## PPP2CB Serine/threonine-protein phosphatase 2A catalytic subunit beta isoform, Oryctolagus cuniculus

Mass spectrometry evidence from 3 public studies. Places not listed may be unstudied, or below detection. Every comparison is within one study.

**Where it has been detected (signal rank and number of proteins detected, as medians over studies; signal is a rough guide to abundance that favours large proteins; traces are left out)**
- adipose-derived mesenchymal stem cells [rank 530 of 1800 (1 study)]
- heart left ventricle [rank 2900 of 4300 (1 study)]

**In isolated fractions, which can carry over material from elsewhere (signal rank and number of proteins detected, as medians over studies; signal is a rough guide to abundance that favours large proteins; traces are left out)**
- brain, extracellular vesicles [rank 250 of 1600 (1 study)]